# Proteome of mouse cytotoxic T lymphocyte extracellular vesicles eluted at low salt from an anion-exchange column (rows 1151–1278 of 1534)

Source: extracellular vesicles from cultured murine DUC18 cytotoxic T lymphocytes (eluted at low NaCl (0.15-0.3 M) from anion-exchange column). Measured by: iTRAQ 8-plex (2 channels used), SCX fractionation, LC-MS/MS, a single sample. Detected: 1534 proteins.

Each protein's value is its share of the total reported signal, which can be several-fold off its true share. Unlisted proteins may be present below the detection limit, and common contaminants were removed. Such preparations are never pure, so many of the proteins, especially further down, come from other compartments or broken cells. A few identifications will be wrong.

Gene,Accession,Description,Amount (ppm),Known location
Frmd8,Q3UFK8,FERM domain-containing protein 8,28,cytoplasm and cytosol
Acp1,Q9D358,Low molecular weight phosphotyrosine protein phosphatase,28,cytoplasm
Psme3,P61290,Proteasome activator complex subunit 3,28,nucleus and cytoplasm
Rpl36a,P83882,Large ribosomal subunit protein eL42,28,cytoplasm
Bax,Q07813,Apoptosis regulator BAX,28,mitochondrion and cytoplasm
Psma7,Q9Z2U0,Proteasome subunit alpha type-7,28,cytoplasm and nucleus
Abi2,P62484,Abl interactor 2,28,cell projection and lamellipodium
Ptpa,P58389,Serine/threonine-protein phosphatase 2A activator,28,cytoplasm and nucleus
Fkbp5,Q64378,Peptidyl-prolyl cis-trans isomerase FKBP5,28,cytoplasm and nucleus
Nedd4,P46935,E3 ubiquitin-protein ligase NEDD4,28,cytoplasm and nucleus
Psmd4,O35226,26S proteasome non-ATPase regulatory subunit 4,28,
Atp6v1a,P50516,V-type proton ATPase catalytic subunit A,28,cytoplasm and cytosol
Dip2a,Q8BWT5,Disco-interacting protein 2 homolog A,27,cell membrane and mitochondrion
Q8K207,Q8K207,Uncharacterized protein C1orf21 homolog,27,
Kif5b,Q61768,Kinesin-1 heavy chain,27,cytoplasm and cytoskeleton
Kars1,Q99MN1,Lysine--tRNA ligase,27,cytoplasm and cytosol
Hat1,Q8BY71,Histone acetyltransferase type B catalytic subunit,27,nucleus and mitochondrion
Dpp3,Q99KK7,Dipeptidyl peptidase 3,27,cytoplasm and cytosol
Sdc4,O35988,Syndecan-4,27,membrane and secreted
Lsm8,Q6ZWM4,U6 snRNA-associated Sm-like protein LSm8,26,nucleus
P4hb,P09103,Protein disulfide-isomerase,26,endoplasmic reticulum and melanosome
Aco2,Q99KI0,"Aconitate hydratase, mitochondrial",26,mitochondrion
Ogfr,Q99PG2,Opioid growth factor receptor,26,cytoplasm and nucleus
Gatad2a,Q8CHY6,Transcriptional repressor p66 alpha,26,nucleus and chromosome
Rrm2,P11157,Ribonucleoside-diphosphate reductase subunit M2,26,cytoplasm and nucleus
Pmm2,Q9Z2M7,Phosphomannomutase 2,26,cytoplasm
Cltb,Q6IRU5,Clathrin light chain B,26,cytoplasmic vesicle membrane and membrane
Rcc1,Q8VE37,Regulator of chromosome condensation,26,nucleus and chromosome
Vrk1,Q80X41,Serine/threonine-protein kinase VRK1,26,nucleus and cytoplasm
Ftl1,P29391,Ferritin light chain 1,26,cytoplasm and cytoplasmic vesicle
Gemin5,Q8BX17,Gem-associated protein 5,25,nucleus and nucleoplasm
Rhob,P62746,Rho-related GTP-binding protein RhoB,25,late endosome membrane and cell membrane
Stk24,Q99KH8,Serine/threonine-protein kinase 24,25,cytoplasm and nucleus
Gstm2,P15626,Glutathione S-transferase Mu 2,25,cytoplasm
Hdlbp,Q8VDJ3,Vigilin,25,cytoplasm and nucleus
Nbeal2,Q6ZQA0,Neurobeachin-like protein 2,25,endoplasmic reticulum
Yars1,Q91WQ3,"Tyrosine--tRNA ligase, cytoplasmic",25,cytoplasm and nucleus
Gnl2,Q99LH1,Nucleolar GTP-binding protein 2,25,nucleus and nucleolus
Aldh1a1,P24549,Aldehyde dehydrogenase 1A1,25,cytoplasm and cytosol
Ckap5,A2AGT5,Cytoskeleton-associated protein 5,25,cytoplasm and cytoskeleton
Purb,O35295,Transcriptional regulator protein Pur-beta,25,nucleus
Gsk3a,Q2NL51,Glycogen synthase kinase-3 alpha,25,
Ppp5c,Q60676,Serine/threonine-protein phosphatase 5,24,nucleus and cytoplasm
Hcfc1,Q61191,Host cell factor 1,24,nucleus and cytoplasm
Hmgcs1,Q8JZK9,"Hydroxymethylglutaryl-CoA synthase, cytoplasmic",24,cytoplasm
Atp6v1e1,P50518,V-type proton ATPase subunit E 1,24,apical cell membrane and cytoplasmic vesicle
Vps26b,Q8C0E2,Vacuolar protein sorting-associated protein 26B,24,cytoplasm and membrane
Plk1,Q07832,Serine/threonine-protein kinase PLK1,24,nucleus and chromosome
Dcun1d3,Q8K0V2,DCN1-like protein 3,24,cell membrane and cytoplasm
Arl6ip5,Q8R5J9,PRA1 family protein 3,24,endoplasmic reticulum and cell membrane
Usp15,Q8R5H1,Ubiquitin carboxyl-terminal hydrolase 15,24,cytoplasm and nucleus
Naca,P70670,"Nascent polypeptide-associated complex subunit alpha, muscle-specific form",24,cytoplasm and nucleus
Ctps1,P70698,CTP synthase 1,24,cytoplasm and cytosol
Carhsp1,Q9CR86,Calcium-regulated heat stable protein 1,23,cytoplasm and p-body
Heg1,E9Q7X6,Protein HEG homolog 1,23,cell membrane and cell junction
Snx3,O70492,Sorting nexin-3,23,early endosome and cytoplasmic vesicle
H3-3a,P84244,Histone H3.3,23,nucleus and chromosome
Mib1,Q80SY4,E3 ubiquitin-protein ligase MIB1,23,cytoplasm and cytoskeleton
Crlf3,Q9Z2L7,Cytokine receptor-like factor 3,23,cytoplasm
Atp5f1b,P56480,"ATP synthase F(1) complex catalytic subunit beta, mitochondrial",23,mitochondrion
Tmem165,P52875,Putative divalent cation/proton antiporter TMEM165,23,Golgi
Pecam1,Q08481,Platelet endothelial cell adhesion molecule,23,cell membrane and membrane raft
Apex1,P28352,DNA repair nuclease/redox regulator APEX1,23,nucleus and nucleolus
Tsr1,Q5SWD9,Pre-rRNA-processing protein TSR1 homolog,22,nucleus and nucleolus
Grcc10,O35127,Protein C10,22,cytoplasm
Pafah1b1,P63005,Platelet-activating factor acetylhydrolase IB subunit beta,22,cytoplasm and cytoskeleton
Ube2m,P61082,NEDD8-conjugating enzyme Ubc12,22,
Pin1,Q9QUR7,Peptidyl-prolyl cis-trans isomerase NIMA-interacting 1,22,nucleus and cytoplasm
Vps29,Q9QZ88,Vacuolar protein sorting-associated protein 29,22,cytoplasm and membrane
Rnps1,Q99M28,RNA-binding protein with serine-rich domain 1,22,nucleus and cytoplasm
Cd79a,P11911,B-cell antigen receptor complex-associated protein alpha chain,22,cell membrane
Ptprs,B0V2N1,Receptor-type tyrosine-protein phosphatase S,22,cell membrane and cell projection
Chmp6,P0C0A3,Charged multivesicular body protein 6,22,endomembrane system and endosome membrane
Mpo,P11247,Myeloperoxidase,21,lysosome
Hpcal1,P62748,Hippocalcin-like protein 1,21,membrane
Prkcb,P68404,Protein kinase C beta type,21,cytoplasm and nucleus
Hnrnpul2,Q00PI9,Heterogeneous nuclear ribonucleoprotein U-like protein 2,21,nucleus
Nub1,P54729,NEDD8 ultimate buster 1,21,nucleus
Plxnb2,B2RXS4,Plexin-B2,21,cell membrane
Rab5a,Q9CQD1,Ras-related protein Rab-5A,21,cell membrane and early endosome membrane
Taok1,Q5F2E8,Serine/threonine-protein kinase TAO1,21,cytoplasm
Hint1,P70349,Adenosine 5'-monophosphoramidase HINT1,21,cytoplasm and nucleus
Nudt5,Q9JKX6,ADP-sugar pyrophosphatase,21,nucleus
Snx12,O70493,Sorting nexin-12,21,membrane
FAM120A,Q6A0A9,Constitutive coactivator of PPAR-gamma-like protein 1,21,cytoplasm and cell membrane
Lrrc47,Q505F5,Leucine-rich repeat-containing protein 47,21,
Dock9,Q8BIK4,Dedicator of cytokinesis protein 9,21,endomembrane system
Hspbp1,Q99P31,Hsp70-binding protein 1,21,
Smchd1,Q6P5D8,Structural maintenance of chromosomes flexible hinge domain-containing protein 1,20,chromosome
Flnc,Q8VHX6,Filamin-C,20,cytoplasm and membrane
Skp1,Q9WTX5,S-phase kinase-associated protein 1,20,
Ly6c1,P0CW02,Lymphocyte antigen 6C1,20,cell membrane
Oat,P29758,"Ornithine aminotransferase, mitochondrial",20,mitochondrion
Paox,Q8C0L6,Peroxisomal N(1)-acetyl-spermine/spermidine oxidase,20,peroxisome and cytoplasm
Efhd2,Q9D8Y0,EF-hand domain-containing protein D2,20,membrane raft
Eno2,P17183,Gamma-enolase,20,cytoplasm and cell membrane
Sympk,Q80X82,Symplekin,20,cytoplasm and cytoskeleton
Aacs,Q9D2R0,Acetoacetyl-CoA synthetase,20,cytoplasm and cytosol
Flii,Q9JJ28,Protein flightless-1 homolog,20,nucleus and cytoplasm
Ppp1r12a,Q9DBR7,Protein phosphatase 1 regulatory subunit 12A,20,cytoplasm and cytoskeleton
Lrch3,Q8BVU0,DISP complex protein LRCH3,20,cytoplasm
Agps,Q8C0I1,"Alkyldihydroxyacetonephosphate synthase, peroxisomal",20,peroxisome
Psen1,P49769,Presenilin-1,20,endoplasmic reticulum and Golgi
Cybb,Q61093,NADPH oxidase 2,20,cell membrane
Rab4b,Q91ZR1,Ras-related protein Rab-4B,20,cell membrane and early endosome membrane
Wdr43,Q6ZQL4,WD repeat-containing protein 43,20,nucleus and nucleolus
Snu13,Q9D0T1,NHP2-like protein 1,19,nucleus and nucleolus
Idh1,O88844,Isocitrate dehydrogenase [NADP] cytoplasmic,19,cytoplasm and cytosol
Gnaq,P21279,Guanine nucleotide-binding protein G(q) subunit alpha,19,cell membrane and Golgi
Dstn,Q9R0P5,Destrin,19,
Napg,Q9CWZ7,Gamma-soluble NSF attachment protein,19,membrane and Golgi
Rhbdf2,Q80WQ6,Inactive rhomboid protein 2,19,endoplasmic reticulum
Stk17b,Q8BG48,Serine/threonine-protein kinase 17B,19,nucleus and cell membrane
Smarcd2,Q99JR8,SWI/SNF-related matrix-associated actin-dependent regulator of chromatin subfamily D member 2,19,nucleus
Myg1,Q9JK81,MYG1 exonuclease,19,nucleus and nucleoplasm
Pdcd11,Q6NS46,Protein RRP5 homolog,19,nucleus and nucleolus
Cops3,O88543,COP9 signalosome complex subunit 3,19,cytoplasm and nucleus
Get3,O54984,ATPase GET3,19,cytoplasm and endoplasmic reticulum
Kif15,Q6P9L6,Kinesin-like protein KIF15,19,cytoplasm and cytoskeleton
Gpsm3,Q3U1Z5,G-protein-signaling modulator 3,19,cytoplasm
Camk4,P08414,Calcium/calmodulin-dependent protein kinase type IV,19,cytoplasm and nucleus
Uba6,Q8C7R4,Ubiquitin-like modifier-activating enzyme 6,18,
Serpina3g,Q5I2A0,Serine protease inhibitor A3G,18,cytoplasm and nucleus
Cyfip1,Q7TMB8,Cytoplasmic FMR1-interacting protein 1,18,cytoplasm and perinuclear region
Crtam,Q149L7,Cytotoxic and regulatory T-cell molecule,18,cell membrane
Gfpt1,P47856,Glutamine--fructose-6-phosphate aminotransferase [isomerizing] 1,18,
Sar1b,Q9CQC9,Small COPII coat GTPase SAR1B,18,endoplasmic reticulum and Golgi
Map2k3,O09110,Dual specificity mitogen-activated protein kinase kinase 3,18,